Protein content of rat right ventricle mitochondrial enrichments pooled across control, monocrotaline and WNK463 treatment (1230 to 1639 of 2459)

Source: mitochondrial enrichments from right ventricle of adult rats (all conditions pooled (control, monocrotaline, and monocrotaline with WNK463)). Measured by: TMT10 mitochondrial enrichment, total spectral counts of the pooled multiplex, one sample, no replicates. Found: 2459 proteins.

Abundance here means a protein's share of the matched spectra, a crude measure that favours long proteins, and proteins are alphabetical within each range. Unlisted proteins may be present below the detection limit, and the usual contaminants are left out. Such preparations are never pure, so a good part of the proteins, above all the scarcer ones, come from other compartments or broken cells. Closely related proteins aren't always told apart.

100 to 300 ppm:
Ig-like domain-containing protein (A0A0G2JZW1); Abl interactor 1 (Abi1) [Q9QZM5]; Actin-binding LIM protein 1 (Ablim1) [F1LWK7]; Acyl-CoA dehydrogenase family member 11 (Acad11) [B3DMA2]; ATP-citrate synthase (Acly) [P16638]; Acyl-CoA thioesterase 13 (Acot13) [D3ZA93]; Peroxisomal acyl-coenzyme A oxidase 3 (Acox3) [Q63448]; Low molecular weight phosphotyrosine protein phosphatase (Acp1) [P41498]; Long-chain-fatty-acid--CoA ligase 6 (Acsl6) [P33124]; Actin, aortic smooth muscle (Acta2) [A0A0G2K4M6]; Alpha-actinin-1 (Actn1) [Q9Z1P2]; Alpha-centractin (Actr1a) [P85515]; Aminoacylase-1A (Acy1a) [Q6AYS7]; Acylphosphatase-2 (Acyp2) [P35745]; Disintegrin and metalloproteinase domain-containing protein 17 (Adam17) [Q9Z1K9]; Afamin (Afm) [P36953]; N(4)-(Beta-N-acetylglucosaminyl)-L-asparaginase (Aga) [P30919]; Arf-GAP domain and FG repeat-containing protein 1 (Agfg1) [Q4KLH5]; 1-acylglycerol-3-phosphate O-acyltransferase 5 (Agpat5) [G3V965]; Activator of Hsp90 ATPase activity 1 (Ahsa1) [B0BN63]; Aldo-keto reductase family 1, member B7 (Akr1b7) [F7EMK8]; Aldo-keto reductase family 1 member C15 (Akr1c15) [D3ZF77]; Delta-1-pyrroline-5-carboxylate synthase (Aldh18a1) [D3ZIE9].
Fructose-bisphosphate aldolase (Aldoart2) [Q6AY07]; Alpha-methylacyl-CoA racemase (Amacr) [P70473]; Ankyrin-3 (Ank3) [O70511]; Ankyrin repeat domain-containing protein 1 (Ankrd1) [Q8R560]; Annexin (Anxa7) [Q6IRJ7]; AP-3 complex subunit mu-1 (Ap3m1) [P53676]; Acylamino-acid-releasing enzyme (Apeh) [P13676]; ADP-ribosylation factor 3 (Arf3) [P61206]; ADP-ribosylation factor GTPase-activating protein 1 (Arfgap1) [Q62848]; Actin-related protein 2/3 complex subunit 1A (Arpc1a) [Q99PD4]; Actin-related protein 2/3 complex subunit 3 (Arpc3) [B2GV73]; Acid ceramidase (Asah1) [Q6P7S1]; Asporin (Aspn) [Q5XIH1]; Plasma membrane calcium-transporting ATPase 4 (Atp2b4) [Q64542]; V-type proton ATPase subunit E 1 (Atp6v1e1) [Q6PCU2]; Ataxin-10 (Atxn10) [Q9ER24]; Large proline-rich protein BAG6 (Bag6) [A0A0G2K7C1]; Brain acid soluble protein 1 (Basp1) [A0A0G2K1L8]; BCL2-interacting protein 3 (Bnip3) [Q9ET45]; Biphenyl hydrolase-like (Bphl) [Q3B8N9]; Adiponectin a (C1qb) [G3V7N9]; Carbonic anhydrase 4 (Ca4) [P48284]; Calcium-binding protein 39 (Cab39) [A0A0G2JZH0].
Calumenin (Calu) [G3V6S3]; Adenylyl cyclase-associated protein 2 (Cap2) [P52481]; Calpain-1 catalytic subunit (Capn1) [P97571]; Calpain small subunit 1 (Capns1) [Q64537]; Caveolae-associated protein 3 (Cavin3) [Q9Z1H9]; Coiled-coil domain-containing protein 141 (Ccdc141) [D3ZEY0]; Coiled-coil domain-containing protein 181 (Ccdc181) [Q6AYN9]; Coiled-coil domain-containing protein 22 (Ccdc22) [P86182]; Coiled-coil domain containing 58 (Predicted), isoform CRA_c (Ccdc58) [D4A305]; Coiled-coil domain-containing protein 93 (Ccdc93) [Q5BJT7]; Monocyte differentiation antigen CD14 (Cd14) [Q63691]; Scavenger receptor cysteine-rich type 1 protein M130 (Cd163) [A0A0G2JVY2]; T-cell surface glycoprotein CD4 (Cd4) [P05540]; CD9 antigen (Cd9) [P40241]; Hsp90 co-chaperone Cdc37 (Cdc37) [A0A140TAG9]; Serine/threonine-protein kinase MRCK beta (Cdc42bpb) [Q7TT49]; CDK5 regulatory subunit-associated protein 3 (Cdk5rap3) [Q9JLH7]; Cofilin 2 (Cfl2) [M0RC65]; Charged multivesicular body protein 1A (Chmp1a) [D4AE79]; Charged multivesicular body protein 5 (Chmp5) [Q4QQV8]; Calcineurin B homologous protein 1 (Chp1) [P61023]; Cytoskeleton-associated protein 5 (Ckap5) [F1M949]; CLIP-associating protein 2 (Clasp2) [Q99JD4].
Chloride intracellular channel protein 4 (Clic4) [Q9Z0W7]; CAP-Gly domain-containing linker protein 1 (Clip1) [A0A0G2K681]; ATP-dependent Clp protease proteolytic subunit (Clpp) [M0RAD5]; COX assembly mitochondrial protein (Cmc1) [D3ZTN2]; UMP-CMP kinase (Cmpk1) [Q4KM73]; Cardiomyopathy-associated 5 (Cmya5) [M0R557]; Coatomer subunit beta (Copb1) [P23514]; Coatomer subunit epsilon (Cope) [G3V8Q1]; COP9 signalosome complex subunit 4 (Cops4) [Q68FS2]; COP9 signalosome subunit 7A (Cops7a) [F1MAA2]; Coenzyme Q10A (Coq10a) [A0A0G2JYY6]; Coactosin-like protein (Cotl1) [B0BNA5]; Cytochrome c oxidase assembly factor COX16 (Cox16) [D3Z8B0]; Mast cell carboxypeptidase A (Cpa3) [P21961]; Carboxypeptidase E (Cpe) [P15087]; Complement component receptor 1-like protein (Cr1l) [A0A0G2K7Y0]; C-reactive protein (Crp) [A0A0G2K8V5]; Casein kinase 1, alpha 1, isoform CRA_d (Csnk1a1) [A0JPL2]; Cathepsin Z (Ctsz) [Q9R1T3]; Coxsackievirus and adenovirus receptor homolog (Cxadr) [Q9R066]; Sterol 26-hydroxylase, mitochondrial (Cyp27a1) [P17178]; RNA helicase (Ddx19a) [Q68FX3]; ATP-dependent RNA helicase DDX39A (Ddx39a) [Q5U216].
Probable ATP-dependent RNA helicase DDX46 (Ddx46) [Q62780]; DnaJ homolog subfamily A member 2 (Dnaja2) [O35824]; DnaJ homolog subfamily C member 10 (Dnajc10) [Q498R3]; DnaJ heat shock protein family (Hsp40) member C13 (Dnajc13) [D3ZN27]; DnaJ (Hsp40) homolog, subfamily C, member 15 (Predicted), isoform CRA_a (Dnajc15) [D3ZCM4]; Aspartyl aminopeptidase (Dnpep) [Q4V8H5]; Dedicator of cyto-kinesis 1 (Dock1) [D3ZZW1]; Dystonin (Dst) [D3ZC56]; Endothelin-converting enzyme 1 (Ece1) [P42893]; Enoyl CoA hydratase domain-containing 2 (Echdc2) [D3ZIL6]; Enoyl-CoA hydratase domain-containing protein 3, mitochondrial (Echdc3) [Q3MIE0]; Enoyl-CoA delta isomerase 2, mitochondrial (Eci3) [A0A0G2K277]; Endothelial differentiation-related factor 1 (Edf1) [P69736]; EH domain-containing protein 3 (Ehd3) [Q8R491]; Peroxisomal bifunctional enzyme (Ehhadh) [P07896]; Interferon-induced, double-stranded RNA-activated protein kinase (Eif2ak2) [Q63184]; Eukaryotic translation initiation factor 2 subunit beta (Eif2s2) [Q6P685]; Eukaryotic translation initiation factor 3 subunit B (Eif3b) [Q4G061]; Eukaryotic translation initiation factor 3 subunit E (Eif3e) [Q641X8]; Eukaryotic translation initiation factor 3 subunit I (Eif3i) [B0BNA7]; Eukaryotic translation initiation factor 3 subunit J (Eif3j) [A0JPM9]; ER membrane protein complex subunit 10 (Emc10) [Q6AYH6]; Ectonucleoside triphosphate diphosphohydrolase 1 (Entpd1) [P97687].
Epidermal growth factor receptor pathway substrate 15-like 1 (Eps15l1) [D3ZJR1]; ELKS/Rab6-interacting/CAST family member 1 (Erc1) [Q811U3]; Endoplasmic reticulum-golgi intermediate compartment 1 (Ergic1) [F1LU48]; ER lipid raft-associated 1 (Erlin1) [B1WBY7]; ERO1-like protein alpha (Ero1a) [Q8R4A1]; Eukaryotic peptide chain release factor subunit 1 (Etf1) [Q5U2Q7]; Prothrombin (F2) [P18292]; Coagulation factor IX (F9) [P16296]; Oxaloacetate tautomerase FAHD1, mitochondrial (Fahd1) [Q6AYQ8]; Family with sequence similarity 120A (Fam120a) [D4AB03]; Fatty acyl-CoA reductase (Far1) [A0A0H2UHL1]; Phenylalanine--tRNA ligase alpha subunit (Farsa) [Q505J8]; Fatty acid synthase (Fasn) [P12785]; Small ribosomal subunit protein eS30 (Fau) [P62864]; High affinity immunoglobulin epsilon receptor subunit gamma (Fcer1g) [P20411]; High affinity immunoglobulin gamma Fc receptor I (Fcgr1a) [A0A0B4J2J0]; Adrenodoxin, mitochondrial (Fdx1) [P24483]; NADPH:adrenodoxin oxidoreductase, mitochondrial (Fdxr) [P56522]; Mitochondrial fission 1 protein (Fis1) [P84817]; Peptidylprolyl isomerase (Fkbp10) [Q5U2V1]; Peptidyl-prolyl cis-trans isomerase FKBP4 (Fkbp4) [Q9QVC8]; Fascin (Fscn1) [P85845]; Tissue alpha-L-fucosidase (Fuca1) [P17164].
Uncharacterized protein (G3V9J1); Glucose-6-phosphate 1-dehydrogenase (G6pdx) [P05370]; Polypeptide N-acetylgalactosaminyltransferase (Galnt2) [A0A0G2JU25]; Glycine--tRNA ligase (Gars1) [Q5I0G4]; Glucosylceramidase (Gba) [B2RYC9]; GRIP and coiled-coil domain-containing protein 2 (Gcc2) [D3ZZL9]; Glutamate--cysteine ligase regulatory subunit (Gclm) [P48508]; Rab GDP dissociation inhibitor alpha (Gdi1) [P50398]; ATPase Get3 (Get3) [G3V9T7]; GLI pathogenesis-related 2 (Glipr2) [F1M5V2]; Glia maturation factor beta (Gmfb) [Q63228]; Glutathione peroxidase 3 (Gpx3) [P23764]; G-rich RNA sequence-binding factor 1 (Grsf1) [F1LRK4]; Glutathione S-transferase alpha-3 (Gsta3) [P04904]; Glutathione S-transferase P (Gstp1) [P04906]; GTP-binding protein 1 (Gtpbp1) [D2XV59]; Translation factor GUF1, mitochondrial (Guf1) [D3ZHF8]; Beta-glucuronidase (Gusb) [P06760]; Histone H1.0 (H1-0) [P43278]; Histone H1.4 (H1-4) [P15865]; Hydroxyacyl glutathione hydrolase (Hagh) [F1LQI1]; Histidyl-tRNA synthetase 2, mitochondrial (Hars2) [F1M9C9]; HCLS1-associated protein X-1 (Hax1) [Q7TSE9].
HBS1-like protein (Hbs1l) [Q6AXM7]; Beta-hexosaminidase subunit alpha (Hexa) [Q641X3]; Hepatocyte growth factor-regulated tyrosine kinase substrate (Hgs) [Q9JJ50]; Adenosine 5'-monophosphoramidase HINT1 (Hint1) [P62959]; Huntingtin-interacting protein 1-related (Hip1r) [F1LML7]; High mobility group protein B2 (Hmgb2) [P52925]; Heme oxygenase 2 (Hmox2) [P23711]; Homer protein homolog 1 (Homer1) [A0A0H2UI35]; Histidine rich calcium binding protein, isoform CRA_b (Hrc) [G3V8S6]; Heat shock 27kD protein family, member 7 (Cardiovascular) (Hspb7) [B5DFG4]; Isoleucine-tRNA synthetase (Predicted) (Iars) [F1LS86]; Ig gamma-2B chain C region (Igh-1a) [P20761]; Interferon gamma-induced GTPase (Igtp) [F7F469]; Inhibitor of nuclear factor kappa-B kinase-interacting protein (Ikbip) [Q5EAJ6]; Scaffold protein ILK (Ilk) [Q99J82]; Inositol monophosphatase 1 (Impa1) [P97697]; Iron-sulfur cluster assembly enzyme (Iscu) [B2RZ79]; IST1 homolog (Ist1) [Q568Z6]; Integrin subunit alpha L (Itgal) [F1LP44]; Tyrosine-protein kinase (Jak1) [G3V9W2]; Kinesin light chain 1 (Klc1) [P37285]; Importin subunit beta-1 (Kpnb1) [F2Z3Q8]; Kynurenine--oxoglutarate transaminase 3 (Kyat3) [Q58FK9].
Lymphocyte cytosolic protein 1 (Lcp1) [Q5XI38]; Lactate dehydrogenase D (Ldhd) [A0A0G2K1W9]; Legumain (Lgmn) [Q5PPG2]; Hormone-sensitive lipase (Lipe) [P15304]; Importin subunit alpha (LOC100359600) [Q6P6T9]; 40S ribosomal protein S12 (LOC100360573) [D3ZHB3]; Leucine-rich repeat-containing 47 (Lrrc47) [F1LT49]; LUC7-like 2 (S. cerevisiae) (Luc7l2) [B2RYP6]; Extracellular link domain-containing 1 (Predicted) (Lyve1) [D3ZD19]; Amine oxidase [flavin-containing] B (Maob) [P19643]; Microtubule-associated protein 1 light chain 3 alpha (Map1lc3a) [Q6XVN8]; Map2k3 protein (Map2k3) [B1H230]; Mitogen-activated protein kinase 1 (Mapk1) [P63086]; Microtubule-associated protein RP/EB family member 2 (Mapre2) [M0R8A4]; MARCKS-related protein (Marcksl1) [Q9EPH2]; Methylmalonyl CoA epimerase (Mcee) [D4A197]; Malic enzyme (Me2) [A0A0G2K502]; Metabolism of cobalamin-associated A (Mmaa) [D3ZNY3]; Matrix metalloproteinase-14 (Mmp14) [Q10739]; Mitochondrial pyruvate carrier 1 (Mpc1) [P63031]; Membrane palmitoylated protein 6 (Mpp6) [A0A0G2K4N7]; 3-mercaptopyruvate sulfurtransferase (Mpst) [P97532]; Mitochondrial inner membrane protein Mpv17 (Mpv17) [Q5BK62].
Mitochondrial ribosomal protein L13 (Mrpl13) [Q5XFW4]; Large ribosomal subunit protein uL16m (Mrpl16) [Q5M818]; Large ribosomal subunit protein uL2m (Mrpl2) [Q498T4]; Large ribosomal subunit protein uL22m (Mrpl22) [P0C2C0]; Large ribosomal subunit protein mL41 (Mrpl41) [Q5BJX1]; Mitochondrial ribosomal protein L45 (Mrpl45) [D4A104]; Small ribosomal subunit protein mS26 (Mrps26) [Q9EPJ3]; Mitochondrial ribosomal protein S27 (Mrps27) [D4A3E8]; Mitochondrial ribosomal protein S34 (Mrps34) [D4ABM5]; Small ribosomal subunit protein uS7m (Mrps7) [Q5I0K8]; Mitochondrial ribosomal protein S9 (Mrps9) [B0BN68]; Cytochrome c oxidase subunit 3 (Mt-co3) [P05505]; Metaxin 1 (Mtx1) [A0A0G2JU49]; Mitochondrial E3 ubiquitin protein ligase 1 (Mul1) [D4A1H7]; Myosin-10 (Myh11) [A0A0G2K6S9]; Myosin light chain kinase (Mylk) [D3ZFU9]; Myosin light chain kinase 3 (Mylk3) [E9PT87]; Unconventional myosin-Id (Myo1d) [Q63357]; Myosin IG (Myo1g) [A0A0G2K6E3]; Nicotinamide phosphoribosyltransferase (Nampt) [Q80Z29]; Nucleosome assembly protein 1-like 4 (Nap1l4) [Q5U2Z3]; Alpha-soluble NSF attachment protein (Napa) [P54921]; N-acyl-phosphatidylethanolamine-hydrolyzing phospholipase D (Napepld) [Q769K2].
NADH dehydrogenase [ubiquinone] 1 alpha subcomplex subunit 11 (Ndufa11) [Q80W89]; Histone cell cycle regulation defective interacting protein 5 (Predicted), isoform CRA_a (Nfu1) [D3ZA85]; Nicotinamide-nucleotide adenylyltransferase (Nmnat3) [F7F588]; Nucleolar and coiled-body phosphoprotein 1 (Nolc1) [P41777]; Nitric oxide synthase (Nos3) [F1LQC7]; Neuropilin-1 (Nrp1) [Q9QWJ9]; 5'-nucleotidase (Nt5c3a) [B2GUX5]; Nuclear transport factor 2 (Nutf2) [P61972]; Ornithine aminotransferase, mitochondrial (Oat) [P04182]; Obscurin, cytoskeletal calmodulin and titin-interacting RhoGEF (Obscn) [A0A0G2JUP3]; 2-oxoglutarate dehydrogenase-like, mitochondrial (Ogdhl) [D3ZQD3]; Alpha-1-acid glycoprotein (Orm1) [P02764]; Oxysterol-binding protein (Osbp) [D4A9D8]; 3-oxoacyl-[acyl-carrier-protein] synthase, mitochondrial (Oxsm) [G3V6R7]; Ig gamma-2C chain C region (P20762); Ig lambda-2 chain C region (P20767); Putative monooxygenase p33MONOX (P33monox) [Q5U2R6]; Platelet-activating factor acetylhydrolase IB subunit alpha (Pafah1b1) [P63004]; Phosphatase domain-containing, paladin 1 (Pald1) [D3ZCT5]; Parp3 [Q5U2U3]; Prenylcysteine oxidase 1 (Pcyox1) [Q99ML5]; Choline-phosphate cytidylyltransferase A (Pcyt1a) [P19836]; Programmed cell death 5 (Pdcd5) [D4ADF5].
Platelet-derived growth factor receptor beta (Pdgfrb) [Q05030]; Protein-serine/threonine kinase (Pdk4) [G3V778]; Pyruvate dehydrogenase phosphatase regulatory subunit (Pdpr) [D3ZXA6]; Phosphatidylethanolamine-binding protein 1 (Pebp1) [P31044]; Peroxisomal biogenesis factor 1 (Pex1) [D3ZZB2]; Peroxisomal membrane protein PEX14 (Pex14) [Q642G4]; Phosphoglycerate mutase 1 (Pgam1) [P25113]; Phosphatidylinositol 4-kinase type 2-alpha (Pi4k2a) [Q99M64]; Phosphatidylinositol 4-kinase alpha (Pi4ka) [O08662]; Phosphatidylinositol transfer protein alpha isoform (Pitpna) [P16446]; Cytosolic phospholipase A2 (Pla2g4a) [P50393]; 1-phosphatidylinositol 4,5-bisphosphate phosphodiesterase delta-1 (Plcd1) [P10688]; Multifunctional procollagen lysine hydroxylase and glycosyltransferase LH3 (Plod3) [Q5U367]; Pyridoxal phosphate homeostasis protein (Plpbp) [D3ZCA0]; PNKD metallo-beta-lactamase domain-containing (Pnkd) [F1M1E4]; Purine nucleoside phosphorylase (Pnp) [P85973]; DNA polymerase delta-interacting protein 2 (Poldip2) [E9PT51]; Serum paraoxonase/arylesterase 2 (Pon2) [Q6AXM8]; Popeye domain-containing protein 1 (Popdc1) [Q3BCU4]; Popeye domain-containing 2 (Popdc2) [Q6P722]; Peptidyl-prolyl cis-trans isomerase D (Ppid) [Q6DGG0]; Protein phosphatase 1B (Ppm1b) [P35815]; Protein phosphatase Mn(2+)-dependent 1K (Ppm1k) [A6K136].
Serine/threonine-protein phosphatase 2A catalytic subunit beta isoform (Ppp2cb/Ppp2ca) [P62716]; Peroxiredoxin-4 (Prdx4) [Q9Z0V5]; Guanine nucleotide-exchange factor SEC12 (Preb) [Q9WTV0]; 5'-AMP-activated protein kinase catalytic subunit alpha-2 (Prkaa2) [Q09137]; 5'-AMP-activated protein kinase subunit gamma-1 (Prkag1) [P80385]; cAMP-dependent protein kinase type I-alpha regulatory subunit (Prkar1a) [P09456]; Protein kinase C delta type (Prkcd) [P09215]; Proline dehydrogenase (Prodh1) [A0A0G2K2S1]; Proteasome subunit beta type-4 (Psmb4) [P34067]; 26S proteasome regulatory subunit 6A (Psmc3) [Q63569]; 26S proteasome regulatory subunit 6B (Psmc4) [Q63570]; 26S proteasome non-ATPase regulatory subunit 1 (Psmd1) [O88761]; 26S proteasome non-ATPase regulatory subunit 13 (Psmd13) [B0BN93]; Proteasome (Prosome, macropain) 26S subunit, non-ATPase, 5 (Predicted), isoform CRA_a (Psmd5) [G3V8G2]; Proteasome (Prosome, macropain) 26S subunit, non-ATPase, 7 (Predicted) (Psmd7) [D4AEH3]; Protein tyrosine phosphatase type IVA 2 (Ptp4a2) [Q6P9X4]; Tyrosine-protein phosphatase non-receptor type 11 (Ptpn11) [P41499]; Receptor-type tyrosine-protein phosphatase C (Ptprc) [P04157]; Poly(U)-binding-splicing factor PUF60 (Puf60) [Q9WV25]; Growth hormone-regulated TBC protein 1 (Q6TXE7); Dihydropteridine reductase (Qdpr) [P11348]; Glutamyl-tRNA(Gln) amidotransferase subunit A, mitochondrial (Qrsl1) [Q5FWT5]; Ras-related protein Rab-27B (Rab27b) [Q99P74].
Ras-related protein Rab-4A (Rab4a) [P05714]; Ras-related protein Rab-5A (Rab5a) [M0RC99]; Ras-related protein Rab-8A (Rab8a) [P35280]; RAN GTPase-activating protein 1 (Rangap1) [F1MAA5]; Ras association (RalGDS/AF-6) and pleckstrin homology domains 1 (Raph1) [D4ADX8]; Reticulocalbin 1 (Rcn1) [D3ZUB0]; Retinol dehydrogenase 14 (Rdh14) [D3ZUY0]; Interferon-gamma-inducible GTPase Ifgga1 protein (RGD1309362) [Q4V797]; Transforming protein RhoA (Rhoa) [P61589]; Rho-related GTP-binding protein RhoG (Rhog) [Q32PX6]; Ring finger protein 213 (Rnf213) [F1M0R1]; Large ribosomal subunit protein eL32 (Rpl32) [P62912]; Small ribosomal subunit protein uS19 (Rps15) [P62845]; Ribosomal protein S6 kinase (Rps6ka3) [D3Z8E0]; RT1 class I, locus CE4 (RT1-CE4) [A0A0G2K4S5]; Histocompatibility 2, class II antigen E alpha (RT1-Da) [Q6MG98]; Rano class II histocompatibility antigen, D-1 beta chain (RT1-Db1) [P18211]; Protein S100-A6 (S100a6) [P05964]; Protein S100-A9 (S100a9) [P50116]; SAR1 gene homolog A (S. cerevisiae), isoform CRA_b (Sar1a) [Q6AY18]; Sec1 family domain-containing protein 1 (Scfd1) [Q62991]; Protein transport protein SEC23 (Sec23a) [B5DFC3]; SEC24 homolog C, COPII coat complex component (Sec24c) [A0A0G2JZF0].
SEC24 homolog D, COPII coat complex component (Sec24d) [G3V9S9]; Translocation protein SEC62 (Sec62) [Q7TP42]; Serine hydrolase-like 2 (Serhl2) [D4A071]; Serine protease inhibitor A3M (Serpina3m) [F1LR92]; Serine (Or cysteine) proteinase inhibitor, clade A (Alpha-1 antiproteinase, antitrypsin), member 4 (Serpina4) [Q5M8C3]; Corticosteroid-binding globulin (Serpina6) [P31211]; Serpin family D member 1 (Serpind1) [A0A0G2K8K3]; Plasma protease C1 inhibitor (Serping1) [Q6P734]; Stratifin (Sfn) [G3V9A3]; Sarcoglycan, alpha (Sgca) [D3ZDQ9]; Sphingosine-1-phosphate lyase 1 (Sgpl1) [Q8CHN6]; Endophilin-B2 (Sh3glb2) [A0A0G2K9P4]; SH3 and multiple ankyrin repeat domains protein 3 (Shank3) [Q9JLU4]; NAD-dependent protein deacetylase (Sirt3) [C6ZII9]; Superkiller complex protein 8 (Skic8) [Q4V7A0]; Ski2-like RNA helicase (Skiv2l) [A0A0G2QC02]; SLAIN motif family, member 2 (Slain2) [G3V6A2]; Solute carrier family 12 member 4 (Slc12a4) [Q63632]; Mitochondrial dicarboxylate carrier (Slc25a10) [O89035]; Slc30a9 [D3ZWW5]; Solute carrier family 43 member 1 (Slc43a1) [F7FL53]; SMCR8-C9orf72 complex subunit (Smcr8) [D3ZJR6]; RCG56113, isoform CRA_a (Smyd1) [D4A3D2].
SNAP-29 protein (Snap29) [Q9JI56]; Syntrophin, beta 2 (Sntb2) [D3ZMX6]; Sorting nexin (Snx6) [B5DEY8]; SPARC (Sparc) [P16975]; Spartin (Spart) [E9PT90]; SPRY domain-containing protein 7 (Spryd7) [Q5M7T2]; Lupus La protein homolog (Ssb) [P38656]; Translocon-associated protein subunit delta (Ssr4) [Q07984]; Starch-binding domain-containing protein 1 (Stbd1) [Q5FVN1]; E3 ubiquitin-protein ligase CHIP (Stub1) [A6HD62]; Syntaxin-4 (Stx4) [Q08850]; Heterogeneous nuclear ribonucleoprotein Q (Syncrip) [M0R735]; Synaptopodin 2-like (Synpo2l) [D3ZZ68]; Transgelin (Tagln) [P31232]; Transaldolase (Taldo1) [Q9EQS0]; Tubulin-specific chaperone A (Tbca) [Q6PEC1]; Very-long-chain enoyl-CoA reductase (Tecr) [Q64232]; Thimet oligopeptidase (Thop1) [P24155]; Mitochondrial import inner membrane translocase subunit Tim10 (Timm10) [P62074]; Mitochondrial import inner membrane translocase subunit Tim23 (Timm23) [O35093]; Translocase of inner mitochondrial membrane 29 (Timm29) [D3ZEG8]; Transmembrane 9 superfamily member 4 (Tm9sf4) [Q4KLL4]; Transmembrane emp24 domain-containing protein 9 (Tmed9) [Q5I0E7].
Transmembrane protein 126A (Tmem126a) [Q5HZA9]; Transmembrane protein 177 (Tmem177) [Q4KM93]; Transmembrane protein 242 (Tmem242) [D4A7K0]; Transmembrane protein 43 (Tmem43) [Q5XIP9]; RCG56136, isoform CRA_a (Tmf1) [A0A0G2JZ48]; Thymosin beta-4 (Tmsb4x) [P62329]; Tankyrase 1-binding protein 1 (Tnks1bp1) [D3ZF26]; Toll-interacting protein (Tollip) [A2RUW1]; Mitochondrial import receptor subunit TOM22 homolog (Tomm22) [Q75Q41]; Tubulin polymerization-promoting protein (Tppp) [D3ZQL7]; Tubulin polymerization-promoting protein family member 3 (Tppp3) [Q5PPN5]; Tripartite motif-containing 25 (Trim25) [D4A9N5]; Thyroid hormone receptor interactor 11 (Trip11) [D4ABD7]; tRNA methyltransferase 10 homolog C (Trmt10c) [Q5U2R4]; Transthyretin (Ttr) [P02767]; Tubulin alpha-4A chain (Tuba4a) [Q5XIF6]; Twinfilin-1 (Twf1) [Q5RJR2]; Thioredoxin (Txn) [P11232]; Uveal autoantigen with coiled-coil domains and ankyrin repeats (Uaca) [A0A0G2JT68]; UDP-N-acetylglucosamine pyrophosphorylase 1 (Uap1) [D3ZF39]; Ubiquitin-conjugating enzyme E2 D3 (Ube2d3) [P61078]; Ubiquitin-conjugating enzyme E2M (Ube2m) [D3ZNQ6]; E3 ubiquitin-protein ligase UBR4 (Ubr4) [Q2TL32].
Ubiquitin recognition factor in ER-associated degradation protein 1 (Ufd1) [Q9ES53]; RCG37273, isoform CRA_a (Uqcc1) [Q32Q54]; Vasodilator-stimulated phosphoprotein (Vasp) [A0A0G2K9C0]; Vanin 1 (Vnn1) [Q4KLZ0]; Vacuolar protein sorting 13 homolog D (Vps13d) [A0A0G2JYD4]; Similar to Vacuolar protein sorting 26 homolog (VPS26 protein homolog), isoform CRA_a (Vps26b) [B1WBS4]; Vacuolar protein sorting-associated protein 33A (Vps33a) [A0A0G2K5N1]; Vacuolar protein sorting-associated protein 35 (Vps35) [G3V8A5]; Vesicle transport through interaction with t-SNAREs homolog 1B (Vti1b) [P58200]; Vitronectin (Vtn) [Q3KR94]; von Willebrand factor (Vwf) [F1M957]; Tryptophanyl tRNA synthetase 2 (mitochondrial) (Wars2) [F1M8H2]; WASH complex subunit 2 (Washc2) [Q80X08]; Serine/threonine-protein kinase WNK1 (Wnk1) [Q9JIH7]; Xin actin-binding repeat-containing protein 2 (Xirp2) [Q71LX6]; Xaa-Pro aminopeptidase 1 (Xpnpep1) [O54975]; YTH N(6)-methyladenosine RNA-binding protein 3 (Ythdf3) [D3ZIY3]; 14-3-3 protein theta (Ywhaq) [P68255]; Zinc-binding alcohol dehydrogenase, domain-containing 2 (Zadh2) [D4A264].